## BMAL1 chromatin pull-down from mouse kidney at ZT1 compared with control IgG

Kidneys from adult C57BL/6N mice were collected at ZT1 and crosslinked. BMAL1-associated proteins were then immunoprecipitated from sheared nuclear chromatin and compared with a non-specific IgG pull-down. BMAL1 is the obligate partner of CLOCK or NPAS2 in the transcription factor that drives daily rhythms of gene expression.

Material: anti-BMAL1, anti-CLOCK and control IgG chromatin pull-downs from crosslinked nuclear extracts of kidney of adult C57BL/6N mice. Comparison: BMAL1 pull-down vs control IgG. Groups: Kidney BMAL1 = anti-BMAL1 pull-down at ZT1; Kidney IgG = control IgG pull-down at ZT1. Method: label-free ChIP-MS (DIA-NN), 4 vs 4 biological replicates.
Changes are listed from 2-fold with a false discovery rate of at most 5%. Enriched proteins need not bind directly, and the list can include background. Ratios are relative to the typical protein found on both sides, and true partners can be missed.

Of 1510 proteins tested, 30 were enriched.

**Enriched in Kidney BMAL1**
  Sumo2 — 5.6x
  Zbtb20 — 5.3x
  Mta2 — 5.1x
  Tagln2 — 4x
  Pabpn1 — 2.9x
  Nup98 — 2.8x
  Rbbp4 — 2.7x
  Aass — 2.4x
  Nfic — 2.3x

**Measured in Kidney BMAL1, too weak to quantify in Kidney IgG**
  Bmal1 — 4/4 replicates
  Clock — 4/4 replicates
  Npas2 — 4/4 replicates
  Sall1 — 4/4 replicates
  Erc1 — 4/4 replicates
  Cry1 — 4/4 replicates
  Rbm27 — 4/4 replicates
  Bnc2 — 4/4 replicates
  Hnf4a — 4/4 replicates
  Cry2 — 4/4 replicates
  Amotl1 — 4/4 replicates
  Per2 — 4/4 replicates
  Ppfibp1 — 4/4 replicates
  Cipc — 4/4 replicates
  Itgb5 — 4/4 replicates
  Mta1 — 4/4 replicates
  Uchl1 — 4/4 replicates
  Dnajb6 — 4/4 replicates
  Cux1 — 4/4 replicates
  Rxra — 4/4 replicates
  Nr2f2/Nr2f1 — 4/4 replicates

BMAL1, CLOCK, NPAS2, CRY1, CRY2 and PER2 were detected only in the BMAL1 pull-down. Kidney-relevant transcription factors SALL1, HNF4A and CUX1 also appear, alongside the chromatin regulators MTA2 and RBBP4. Extracellular matrix proteins such as fibrillin-1 and MFAP2 are unlikely to be genuine chromatin partners.